Proteins preserved in archaeological rib and vertebra bones of a neonatal dog from Hokkaido, Japan

Rib and vertebra fragments from a dog skeleton dated to 430–960 cal AD, which died about two weeks after birth, were decalcified with EDTA. Proteins in the EDTA-soluble fraction and in the remaining collagenous pellet were digested with trypsin and identified by LC-MS/MS against the dog proteome. Ancient proteins are fragmented and chemically modified over time, so their relative amounts reflect both the living tissue and what survived burial. The study aimed to detect milk proteins that could show the pup had been nursing before death.

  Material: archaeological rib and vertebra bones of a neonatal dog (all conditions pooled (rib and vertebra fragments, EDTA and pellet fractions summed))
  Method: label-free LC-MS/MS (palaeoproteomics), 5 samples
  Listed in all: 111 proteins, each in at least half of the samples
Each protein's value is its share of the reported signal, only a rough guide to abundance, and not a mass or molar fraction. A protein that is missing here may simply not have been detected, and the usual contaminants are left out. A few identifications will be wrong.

  ALB (Albumin)  19%
  COL1A1 (Collagen alpha-1(I) chain)  12%
  COL12A1 (Collagen type XII alpha 1 chain)  9.5%
  CHAD (Chondroadherin)  4.5%
  IGFBP1 (Insulin like growth factor binding protein 1)  4.5%
  SPARC (Secreted protein acidic and cysteine rich)  3.8%
  VTN (Uncharacterized protein)  3.5%
  COL1A2 (Collagen alpha-2(I) chain)  3.4%
  SERPINF1 (Serpin family F member 1)  3.3%
  POSTN (Periostin)  3.2%
  COL6A3 (Collagen type VI alpha 3 chain)  2.6%
  THBS1 (Thrombospondin 1)  2.6%
  TNC (Tenascin C)  2%
  COL11A2 (Collagen type XI alpha 2 chain)  2%
  DCN (Decorin)  1.8%
  BGN (Biglycan)  1.7%
  COL22A1 (Collagen type XXII alpha 1 chain)  1.6%
  COL5A1 (Collagen type V alpha 1 chain)  1.4%
  HSPG2 (Heparan sulfate proteoglycan 2)  1.1%
  LOC100855471 (Uncharacterized protein)  1.1%
  APOA1 (Apolipoprotein A-I)  1.1%
  PPIB (Peptidyl-prolyl cis-trans isomerase)  1%
  COL6A1 (Collagen type VI alpha 1 chain)  0.95%
  OLFML3 (Olfactomedin like 3)  0.92%
  AFP (Alpha-fetoprotein)  0.76%
  LUM (Lumican)  0.43%
  COL11A1 (Collagen type XI alpha 1 chain)  0.42%
  FMOD (Fibromodulin)  0.39%
  LOX (Lysyl oxidase)  0.39%
  TGFB1 (Transforming growth factor beta-1 proprotein)  0.38%
  CTHRC1 (Collagen triple helix repeat containing 1)  0.35%
  SERPINC1 (Serpin family C member 1)  0.31%
  F2 (Prothrombin)  0.3%
  C9 (Complement C9)  0.28%
  ACTB (Actin, cytoplasmic 1)  0.27%
  PROS1 (Protein S)  0.26%
  COL5A2 (Collagen type V alpha 2 chain)  0.24%
  MMP13 (Matrix metallopeptidase 13)  0.24%
  FN1 (Fibronectin)  0.2%
  AHSG (Alpha 2-HS glycoprotein)  0.2%
  CLEC11A (C-type lectin domain containing 11A)  0.19%
  F9 (Coagulation factor IX)  0.17%
  PCOLCE (Procollagen C-endopeptidase enhancer)  0.16%
  IGHM (Immunoglobulin heavy constant mu)  0.16%
  MBL2 (Uncharacterized protein)  0.15%
  AEBP1 (AE binding protein 1)  0.15%
  OMD (Osteomodulin)  0.14%
  F10 (Coagulation factor X)  0.14%
  TNN (Tenascin N)  0.14%
  CLEC3B (C-type lectin domain family 3 member B)  0.13%
  THBS2 (Thrombospondin 2)  0.12%
  ASPN (Asporin)  0.12%
  DPT (Dermatopontin)  0.12%
  SERPINH1 (Serpin family H member 1)  0.11%
  CALR (Calreticulin)  0.11%
  SPP2 (Secreted phosphoprotein 2)  0.11%
  IBSP (Integrin binding sialoprotein)  0.11%
  P4HB (Protein disulfide-isomerase)  0.1%
  HSP90B1 (Endoplasmin)  0.1%
  PDIA4 (Protein disulfide-isomerase A4)  0.096%
  COL10A1 (Collagen type X alpha 1 chain)  0.096%
  EMILIN1 (Elastin microfibril interfacer 1)  0.091%
  C3 (Complement C3)  0.085%
  IGF2 (Insulin like growth factor 2)  0.084%
  MMP2 (Matrix metallopeptidase 2)  0.078%
  VIT (Vitrin)  0.07%
  APOC2 (Apolipoprotein C-II)  0.069%
  PAM (Peptidylglycine alpha-amidating monooxygenase)  0.06%
  CRP (Pentaxin)  0.054%
  GC (GC, vitamin D binding protein)  0.049%
  CCDC80 (Coiled-coil domain containing 80)  0.045%
  HSPA5 (Heat shock protein family A (Hsp70) member 5)  0.045%
  F7 (Coagulation factor VII)  0.044%
  PDIA6 (Uncharacterized protein)  0.043%
  C1QTNF3 (Uncharacterized protein)  0.042%
  OGN (Osteoglycin)  0.038%
  IGFBP3 (Insulin like growth factor binding protein 3)  0.037%
  F1PSX2 (Uncharacterized protein)  0.036%
  ANXA1 (Annexin)  0.035%
  HSP90AB1 (Uncharacterized protein)  0.035%
  LOC610636 (Tubulin alpha chain)  0.033%
  E2QW61 (Uncharacterized protein)  0.031%
  SERPIND1 (Serpin family D member 1)  0.029%
  APP (Amyloid-beta A4 protein)  0.028%
  SERPINA1 (Serpin family A member 1)  0.027%
  IGFBP5 (Insulin like growth factor binding protein 5)  0.027%
  TGFBI (Transforming growth factor beta induced)  0.025%
  HTRA1 (HtrA serine peptidase 1)  0.024%
  RARRES2 (Retinoic acid receptor responder 2)  0.023%
  GSN (Gelsolin)  0.02%
  ALPL (Alkaline phosphatase)  0.02%
  IGFALS (Insulin like growth factor binding protein acid labile subunit)  0.019%
  APOE (Apolipoprotein E)  0.019%
  GANAB (Glucosidase II alpha subunit)  0.019%
  LMNA (Lamin A/C)  0.019%
  LOC483167 (Histone H4)  0.019%
  LOC477072 (Uncharacterized protein)  0.017%
  MSN (Moesin)  0.016%
  TUBB (Tubulin beta chain)  0.016%
  KNG1 (Kininogen 1)  0.012%
  TTR (Transthyretin)  0.012%
  C1QA (Adiponectin C)  0.011%
  SERPINA3 (Uncharacterized protein)  0.0099%
  ST13 (ST13, Hsp70 interacting protein)  0.008%
  RPGR (X-linked retinitis pigmentosa GTPase regulator)  0.0079%
  ITGA10 (Integrin subunit alpha 10)  0.0071%
  COL3A1 (Collagen type III alpha 1 chain)  0.007%
  SDK2 (Sidekick cell adhesion molecule 2)  0.0056%
  PTGFRN (Prostaglandin F2 receptor inhibitor)  0.0047%
  LAMB2 (Laminin subunit beta 2)  0.0021%
  CHGA (Uncharacterized protein)  0.00067%

The most abundant rows are largely bone and cartilage extracellular matrix: type I, XII, XI, V and VI collagens, chondroadherin, SPARC (osteonectin), periostin, tenascin C, decorin and biglycan. Blood proteins are also present, as they commonly are in bone: albumin is the top row and apolipoprotein A-I ranks high, while prothrombin and coagulation factors IX and X appear further down. Alpha-fetoprotein, which is made mainly before and shortly after birth, fits the young age of the animal. Values are each protein's share of the summed intensity, not absolute amounts, and all fragments come from a single animal.